8-Methoxykynurenic acid

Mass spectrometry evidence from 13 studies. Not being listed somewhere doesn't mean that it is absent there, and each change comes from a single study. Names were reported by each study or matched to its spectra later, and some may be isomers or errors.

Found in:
  blood plasma (Homo sapiens) | 5 studies
  cerebrospinal fluid (Homo sapiens) | 1 study
  urine (Homo sapiens) | 1 study
  induced neurons (Homo sapiens) | 1 study
  MDA-MB-453 cells (Homo sapiens) | 1 study
  blood (Homo sapiens) | 1 study
  blood plasma (Mus musculus) | 1 study
  feces (Mus musculus) | 1 study
  bone marrow-derived macrophages (Mus musculus) | 1 study
  spleen (Mus musculus) | 1 study

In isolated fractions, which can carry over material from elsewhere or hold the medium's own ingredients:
  MDA-MB-231 cells, culture medium (Homo sapiens) | 1 study
  culture medium (Homo sapiens) | 1 study

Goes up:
  obesity without neuropathy vs lean controls, in blood plasma of obese adults vs blood plasma of lean adults without neuropathy: 1.5-fold (n=43)
  obese with neuropathy vs lean controls, in blood plasma of obese adults vs blood plasma of lean adults without neuropathy: 1.6-fold (n=43)
  TNFα + IL1β vs vehicle, 48 h, attached, in human MDA-MB-453 breast cancer cells cultured with 13C11-tryptophan: 1.8-fold (n=3)
  Berkeley sickle cell disease model vs wild type, in spleen of aged C57BL/6 mice: 12-fold (n=8)
  HbbTh3/+ beta-thalassemia model vs wild type, in spleen of aged C57BL/6 mice: 6.4-fold (n=9)